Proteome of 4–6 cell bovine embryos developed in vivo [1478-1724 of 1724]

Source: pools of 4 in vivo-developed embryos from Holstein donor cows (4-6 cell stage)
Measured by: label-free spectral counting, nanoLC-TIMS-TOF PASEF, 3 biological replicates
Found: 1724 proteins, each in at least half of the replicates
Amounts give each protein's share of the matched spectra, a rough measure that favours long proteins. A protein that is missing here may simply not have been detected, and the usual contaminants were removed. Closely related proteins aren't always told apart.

| symbol | name | abundance (ppm) | seen in |
| --- | --- | --- | --- |
| SMC1B | Structural maintenance of chromosomes protein | 100 | 2/3 |
| DNPEP | Aspartyl aminopeptidase | 100 | 2/3 |
| GCC2 | GRIP and coiled-coil domain containing 2 | 100 | 2/3 |
| SLC27A4 | Solute carrier family 27 (Fatty acid transporter), member 4 | 100 | 2/3 |
| PSMB6 | Proteasome subunit beta type-6 | 100 | 2/3 |
| GPX1 | Glutathione peroxidase 1 | 94 | 2/3 |
| ISCA1 | Iron-sulfur cluster assembly 1 homolog, mitochondrial | 94 | 2/3 |
| ABCD3 | ABCD3 protein | 91 | 2/3 |
| PBK | PBK protein | 90 | 3/3 |
| B4GAT1 | Beta-1,4-glucuronyltransferase 1 | 90 | 3/3 |
| GDF3 | TGF_BETA_2 domain-containing protein | 90 | 3/3 |
| JAGN1 | Protein jagunal homolog 1 | 90 | 3/3 |
| CYBRD1 | Cytochrome b reductase 1 | 90 | 3/3 |
| FAM162A | Protein FAM162A | 90 | 3/3 |
| NDUFA8 | NADH dehydrogenase [ubiquinone] 1 alpha subcomplex subunit 8 | 90 | 3/3 |
| DYNLT1 | Dynein light chain Tctex-type 1 | 90 | 3/3 |
| BCAT1 | Branched-chain-amino-acid aminotransferase | 90 | 3/3 |
| KIT | Mast/stem cell growth factor receptor Kit | 90 | 3/3 |
| OCLN | Occludin | 90 | 3/3 |
| SDF2L1 | Stromal cell-derived factor 2-like protein 1 | 90 | 3/3 |
| CL43 | Collectin-43 | 90 | 2/3 |
| TJP1 | Tight junction protein 1 | 87 | 2/3 |
| CDH2 | Cadherin-2 | 87 | 2/3 |
| GLRX | Glutaredoxin-1 | 87 | 2/3 |
| GMPPA | GDP-mannose pyrophosphorylase A | 86 | 3/3 |
| SNAP29 | Synaptosomal-associated protein 29 | 86 | 3/3 |
| COPS7B | COP9 signalosome complex subunit 7b | 86 | 3/3 |
| DRG1 | Developmentally-regulated GTP-binding protein 1 | 86 | 3/3 |
| KIAA0319L | KIAA0319 like | 86 | 3/3 |
| PSMD8 | 26S proteasome non-ATPase regulatory subunit 8 | 86 | 3/3 |
| TM7SF3 | Transmembrane 7 superfamily member 3 | 86 | 3/3 |
| SBDS | Ribosome maturation protein SBDS | 86 | 3/3 |
| DIAPH1 | Uncharacterized protein | 86 | 3/3 |
| LRRFIP2 | Leucine-rich repeat flightless-interacting protein 2 | 86 | 3/3 |
| SPG7 | SPG7 matrix AAA peptidase subunit, paraplegin | 86 | 3/3 |
| ALG2 | GDP-Man:Man(1)GlcNAc(2)-PP-Dol alpha-1,3-mannosyltransferase | 86 | 3/3 |
| YARS1 | Tyrosine--tRNA ligase | 86 | 3/3 |
| RPS12 | Small ribosomal subunit protein eS12 | 86 | 3/3 |
| REEP2 | Receptor expression-enhancing protein 2 | 86 | 3/3 |
| EIF1 | Eukaryotic translation initiation factor 1 | 86 | 3/3 |
| RPS16 | Small ribosomal subunit protein uS9 | 86 | 3/3 |
| RPL18A | Large ribosomal subunit protein eL20 | 86 | 3/3 |
| WARS2 | Tryptophan--tRNA ligase, mitochondrial | 86 | 3/3 |
| GOLGA2 | GOLGA2L5 domain-containing protein | 86 | 3/3 |
| NUP214 | Nucleoporin 214 | 86 | 3/3 |
| ST3GAL1 | ST3 beta-galactoside alpha-2,3-sialyltransferase 1 | 86 | 3/3 |
| RINT1 | RAD50 interactor 1 | 86 | 3/3 |
| PNPLA6 | Patatin like phospholipase domain containing 6 | 86 | 3/3 |
| NPNT | Nephronectin | 86 | 3/3 |
| BAIAP2L1 | BAR/IMD domain containing adaptor protein 2 like 1 | 86 | 3/3 |
| TRIP12 | E3 ubiquitin-protein ligase TRIP12 | 86 | 3/3 |
| CHMP5 | Charged multivesicular body protein 5 | 86 | 3/3 |
| GNAI1 | Guanine nucleotide-binding protein G(i) subunit alpha-1 | 86 | 3/3 |
| CCZ1 | Vacuolar fusion protein CCZ1 homolog | 86 | 3/3 |
| MAEL | Protein maelstrom homolog | 86 | 3/3 |
| CDK5RAP3 | CDK5 regulatory subunit associated protein 3 | 86 | 3/3 |
| DOCK11 | Dedicator of cytokinesis 11 | 86 | 3/3 |
| SFT2D3 | Vesicle transport protein | 86 | 3/3 |
| PSMB3 | Proteasome subunit beta type-3 | 86 | 3/3 |
| DCTN4 | Dynactin subunit 4 | 86 | 3/3 |
| CPB2 | Carboxypeptidase B2 | 86 | 3/3 |
| EIF3B | Eukaryotic translation initiation factor 3 subunit B | 86 | 3/3 |
| GATD3A | Glutamine amidotransferase class 1 domain containing 3 | 86 | 3/3 |
| STT3A | Dolichyl-diphosphooligosaccharide--protein glycosyltransferase subunit STT3A | 86 | 3/3 |
| EPCAM | Epithelial cell adhesion molecule | 86 | 3/3 |
| STXBP1 | Syntaxin-binding protein 1 | 86 | 3/3 |
| RPL27 | Large ribosomal subunit protein eL27 | 86 | 3/3 |
| TMEM87A | TMEM87A protein | 86 | 3/3 |
| VPS29 | Vacuolar protein sorting-associated protein 29 | 86 | 3/3 |
| LOC780968 | RING-type domain-containing protein | 86 | 2/3 |
| LOC112444303 | Parvalbumin | 86 | 2/3 |
| SNX1/SNX2 | Sorting nexin-1 | 86 | 2/3 |
| NRAS | NRAS protein | 86 | 2/3 |
| CCAR2 | Cell cycle and apoptosis regulator 2 | 86 | 2/3 |
| SRSF3/SRSF7 | Serine/arginine-rich splicing factor 3 | 86 | 2/3 |
| DPY30 | Protein dpy-30 homolog | 86 | 2/3 |
| FER | Tyrosine-protein kinase | 86 | 2/3 |
| HAT1 | Histone acetyltransferase type B catalytic subunit | 86 | 2/3 |
| PFN2 | Profilin-2 | 82 | 2/3 |
| SARS1 | Serine--tRNA ligase, cytoplasmic | 82 | 2/3 |
| PAK2 | Non-specific serine/threonine protein kinase | 82 | 2/3 |
| SF3A3 | Splicing factor 3a subunit 3 | 82 | 2/3 |
| HARS1 | Histidine--tRNA ligase, cytoplasmic | 82 | 2/3 |
| SPTB | Spectrin beta chain | 82 | 2/3 |
| HNRNPA0 | Heterogeneous nuclear ribonucleoprotein A0 | 82 | 2/3 |
| CASP6 | Caspase-6 | 82 | 2/3 |
| METTL26 | Methyltransferase-like 26 | 82 | 2/3 |
| CPD | Carboxypeptidase D | 82 | 2/3 |
| RBP1 | Retinol-binding protein 1 | 82 | 2/3 |
| TPM1 | Tropomyosin alpha-1 chain | 82 | 2/3 |
| PDAP1 | PDGFA associated protein 1 | 82 | 2/3 |
| CNOT1 | CCR4-NOT transcription complex subunit 1 | 82 | 2/3 |
| HPCAL1 | Hippocalcin-like protein 1 | 82 | 2/3 |
| SORD | Sorbitol dehydrogenase | 82 | 2/3 |
| APOA2 | Apolipoprotein A-II | 82 | 2/3 |
| GGPS1 | Geranylgeranyl pyrophosphate synthase | 82 | 2/3 |
| EXOC4 | Exocyst complex component Sec8 | 82 | 2/3 |
| UFM1 | Ubiquitin-fold modifier 1 | 82 | 2/3 |
| SEPTIN2 | Septin-2 | 82 | 2/3 |
| SUOX | Sulfite oxidase | 82 | 2/3 |
| PLIN3 | Perilipin | 82 | 2/3 |
| MCM4 | DNA helicase | 82 | 2/3 |
| NUDT15 | Nudix hydrolase 15 | 82 | 2/3 |
| PLS1 | Plastin-1 | 82 | 2/3 |
| EFTUD2 | 116 kDa U5 small nuclear ribonucleoprotein component | 82 | 2/3 |
| IDI1 | Isopentenyl-diphosphate Delta-isomerase 1 | 82 | 2/3 |
| C6 | Complement component C6 | 82 | 2/3 |
| RPL10 | Large ribosomal subunit protein uL16 | 82 | 2/3 |
| TOR1B | Torsin | 82 | 2/3 |
| RBM39 | RNA binding motif protein 39 | 82 | 2/3 |
| S100A11 | Protein S100 | 82 | 2/3 |
| GPS1 | G protein pathway suppressor 1 | 82 | 2/3 |
| Q3ZBU5 | RRM domain-containing protein | 82 | 2/3 |
| PABPN1 | Polyadenylate-binding protein 2 | 82 | 2/3 |
| SERPINF2 | Alpha-2-antiplasmin | 82 | 2/3 |
| ENTPD5 | Ectonucleoside triphosphate diphosphohydrolase 5 | 82 | 2/3 |
| SNRPF | Small nuclear ribonucleoprotein F | 82 | 2/3 |
| SH3BGRL2 | SH3 domain-binding glutamic acid-rich-like protein 2 | 82 | 2/3 |
| A0A3Q1LHJ1 | GAGE domain-containing protein | 82 | 2/3 |
| PHGDH | D-3-phosphoglycerate dehydrogenase | 82 | 2/3 |
| GM2A | GM2 ganglioside activator | 82 | 2/3 |
| PAFAH1B1 | Platelet-activating factor acetylhydrolase IB subunit alpha | 82 | 2/3 |
| RPL8 | Large ribosomal subunit protein uL2 | 82 | 2/3 |
| S100A14 | Protein S100-A14 | 82 | 2/3 |
| FAF2 | FAS-associated factor 2 | 82 | 2/3 |
| GLYR1 | Cytokine-like nuclear factor N-PAC | 82 | 2/3 |
| SNRNP200 | Small nuclear ribonucleoprotein U5 subunit 200 | 82 | 2/3 |
| EPHX2 | Epoxide hydrolase 2 | 82 | 2/3 |
| EIF4A3 | Eukaryotic initiation factor 4A-III | 82 | 2/3 |
| PCBP2 | Poly(rC) binding protein 2 | 82 | 2/3 |
| RABL3 | Rab-like protein 3 | 82 | 2/3 |
| REFSEQ:XP_001252647 | (Bos taurus) similar to endopin 2B | 82 | 2/3 |
| MSH2 | DNA mismatch repair protein Msh2 | 82 | 2/3 |
| SAFB | SAFB protein | 82 | 2/3 |
| TCN2 | Transcobalamin-2 | 70 | 2/3 |
| CENPF | Centromere protein F | 70 | 2/3 |
| P33MONOX | Putative monooxygenase p33MONOX | 69 | 2/3 |
| PPP1CC | Serine/threonine-protein phosphatase PP1-gamma catalytic subunit | 69 | 2/3 |
| CPQ | Carboxypeptidase Q | 69 | 2/3 |
| USP15 | Ubiquitin carboxyl-terminal hydrolase 15 | 69 | 2/3 |
| KIF4A | Kinesin motor domain-containing protein | 69 | 2/3 |
| WFS1 | Wolframin ER transmembrane glycoprotein | 69 | 2/3 |
| GRSF1 | G-rich RNA sequence binding factor 1 | 66 | 2/3 |
| MAT2A | S-adenosylmethionine synthase | 66 | 2/3 |
| DHX58 | RNA helicase | 66 | 2/3 |
| MLYCD | MLYCD protein | 66 | 2/3 |
| GPM6B | Glycoprotein M6B | 66 | 2/3 |
| PRKACA | cAMP-dependent protein kinase catalytic subunit alpha | 66 | 2/3 |
| STK26 | Serine/threonine kinase 26 | 66 | 2/3 |
| LRG1 | Leucine rich alpha-2-glycoprotein 1 | 66 | 3/3 |
| ATG3 | Ubiquitin-like-conjugating enzyme ATG3 | 66 | 3/3 |
| SGPL1 | Sphingosine-1-phosphate lyase 1 | 66 | 3/3 |
| DDRGK1 | DDRGK domain-containing protein 1 | 66 | 3/3 |
| STAU1 | Staufen double-stranded RNA binding protein 1 | 66 | 3/3 |
| SERPING1 | Factor XIIa inhibitor | 66 | 3/3 |
| CD55 | Uncharacterized protein | 66 | 3/3 |
| FXN | Frataxin, mitochondrial | 66 | 3/3 |
| GCSH | Glycine cleavage system H protein, mitochondrial | 66 | 3/3 |
| NEU1 | Sialidase-1 | 66 | 3/3 |
| TARDBP | TAR DNA-binding protein 43 | 66 | 3/3 |
| SEMA3C | Semaphorin-3C | 66 | 3/3 |
| MACF1 | Microtubule actin crosslinking factor 1 | 66 | 3/3 |
| NUP62 | Nsp1_C domain-containing protein | 66 | 3/3 |
| NUP43 | NUP43 protein | 66 | 3/3 |
| PEX14 | Peroxin-14 | 66 | 3/3 |
| SRSF6 | Serine/arginine-rich splicing factor 6 | 66 | 3/3 |
| SPR | Sepiapterin reductase | 66 | 3/3 |
| SARS2 | Serine--tRNA ligase, mitochondrial | 66 | 3/3 |
| FUNDC2 | FUN14 domain-containing protein 2 | 66 | 3/3 |
| STRN | Striatin | 66 | 3/3 |
| SSR1 | Translocon-associated protein subunit alpha | 66 | 3/3 |
| CCDC50 | Coiled-coil domain containing 50 | 66 | 3/3 |
| LANCL2 | LANCL2 protein | 65 | 2/3 |
| CFDP2 | Craniofacial development protein 2 | 65 | 2/3 |
| TAMM41 | Phosphatidate cytidylyltransferase, mitochondrial | 65 | 2/3 |
| COPS5 | COP9 signalosome subunit 5 | 65 | 2/3 |
| NDUFB7 | NADH dehydrogenase [ubiquinone] 1 beta subcomplex subunit 7 | 65 | 2/3 |
| RPS27L | Small ribosomal subunit protein eS27-like | 65 | 2/3 |
| TDRD7 | Tudor domain-containing protein 7 | 65 | 2/3 |
| CPT1A | Carnitine O-palmitoyltransferase | 65 | 2/3 |
| NOTCH2 | Uncharacterized protein | 65 | 2/3 |
| EIF4E1B | Eukaryotic translation initiation factor 4E family member 1B | 65 | 2/3 |
| ATAD1 | Outer mitochondrial transmembrane helix translocase | 65 | 2/3 |
| EIF5B | Eukaryotic translation initiation factor 5B | 65 | 2/3 |
| PSME1 | Proteasome activator complex subunit 1 | 62 | 2/3 |
| CACYBP | Calcyclin-binding protein | 62 | 2/3 |
| AIDA | Axin interactor, dorsalization associated | 62 | 2/3 |
| TRA2B | Transformer-2 protein homolog beta | 62 | 2/3 |
| SPTA1 | Spectrin alpha, erythrocytic 1 | 62 | 2/3 |
| COMMD10 | COMM domain containing 10 | 62 | 2/3 |
| BLVRA | Biliverdin reductase A | 62 | 2/3 |
| RPS17 | 40S ribosomal protein S17 | 62 | 2/3 |
| PPIH | Peptidyl-prolyl cis-trans isomerase H | 62 | 2/3 |
| ALDH3B1 | Aldehyde dehydrogenase family 3 member B1 | 62 | 2/3 |
| LASP1 | LIM and SH3 domain protein 1 | 62 | 2/3 |
| MAP1S | Microtubule-associated protein 1S | 62 | 2/3 |
| NUDT5 | Nudix hydrolase 5 | 62 | 2/3 |
| AKR7A2 | Aldo_ket_red domain-containing protein | 62 | 2/3 |
| BAG2 | BAG family molecular chaperone regulator 2 | 62 | 2/3 |
| BPNT1 | 3'(2'),5'-bisphosphate nucleotidase 1 | 62 | 2/3 |
| RPS5 | Small ribosomal subunit protein uS7 | 62 | 2/3 |
| PPME1 | Protein phosphatase methylesterase 1 | 62 | 2/3 |
| U2AF1/U2AF1L4 | Splicing factor U2AF 35 kDa subunit | 62 | 2/3 |
| NUMA1 | Nuclear mitotic apparatus protein 1 | 62 | 2/3 |
| SH3BGRL3 | SH3 domain-binding glutamic acid-rich-like protein 3 | 62 | 2/3 |
| VBP1 | Prefoldin subunit 3 | 62 | 2/3 |
| LZIC | Leucine zipper and CTNNBIP1 domain-containing protein | 62 | 2/3 |
| TKFC | Triokinase/FMN cyclase | 62 | 2/3 |
| DAZAP1 | DAZ associated protein 1 | 62 | 2/3 |
| CUL2 | CUL2 protein | 61 | 2/3 |
| NIF3L1 | NIF3-like protein 1 | 61 | 2/3 |
| STX5 | Syntaxin-5 | 61 | 2/3 |
| CAT | Catalase | 61 | 2/3 |
| EMC1 | ER membrane protein complex subunit 1 | 61 | 2/3 |
| Q2KIX7 | Protein HP-25 homolog 1 | 61 | 2/3 |
| SGTA | Small glutamine-rich tetratricopeptide repeat-containing protein alpha | 61 | 2/3 |
| EIF3C | Eukaryotic translation initiation factor 3 subunit C | 61 | 2/3 |
| NQO2 | N-ribosyldihydronicotinamide:quinone reductase 2 | 61 | 2/3 |
| WDR77 | Methylosome protein WDR77 | 61 | 2/3 |
| CLPB | Mitochondrial disaggregase | 61 | 2/3 |
| PLOD1 | Procollagen-lysine,2-oxoglutarate 5-dioxygenase 1 | 61 | 2/3 |
| NMT1 | Glycylpeptide N-tetradecanoyltransferase 1 | 61 | 2/3 |
| ILF2 | Interleukin enhancer binding factor 2 | 61 | 2/3 |
| UBAP2L | UBAP2L protein | 61 | 2/3 |
| MTFR1 | Mitochondrial fission regulator 1 | 61 | 2/3 |
| LSM6 | LSM6 homolog, U6 small nuclear RNA and mRNA degradation associated | 61 | 2/3 |
| TXNDC17 | Thioredoxin domain-containing protein 17 | 61 | 2/3 |
| TGM2 | Protein-glutamine gamma-glutamyltransferase 2 | 61 | 2/3 |
| MTDH | Metadherin | 61 | 2/3 |
| KHSRP | KH-type splicing regulatory protein | 61 | 2/3 |
| ABCF1 | ATP binding cassette subfamily F member 1 | 61 | 2/3 |
| PPCS | Phosphopantothenoylcysteine synthetase | 61 | 2/3 |
| RAP1A | Ras-related protein Rap-1A | 61 | 2/3 |
| SNRPA1 | SNRPA1 protein | 61 | 2/3 |
| RBMX | RNA-binding motif protein, X chromosome | 61 | 2/3 |
| HNRNPDL | Heterogeneous nuclear ribonucleoprotein D like | 61 | 2/3 |
| GOPC | Golgi associated PDZ and coiled-coil motif containing | 61 | 2/3 |
| CNOT3 | CCR4-NOT transcription complex subunit 3 | 61 | 2/3 |
| TFRC | Transferrin receptor protein 1 | 61 | 2/3 |
| SLC12A9 | Solute carrier family 12 member 9 | 61 | 2/3 |
| EIF3F | Eukaryotic translation initiation factor 3 subunit F | 61 | 2/3 |
| PYGB | Glycogen phosphorylase, brain form | 61 | 2/3 |
| CREG1 | Cellular repressor of E1A stimulated genes 1 | 61 | 2/3 |
| SF3B1 | Splicing factor 3b subunit 1 | 61 | 2/3 |
| SMC2 | Structural maintenance of chromosomes protein | 61 | 2/3 |
| NUP155 | Nucleoporin 155 | 61 | 2/3 |
| AHCTF1 | AT-hook containing transcription factor 1 | 61 | 2/3 |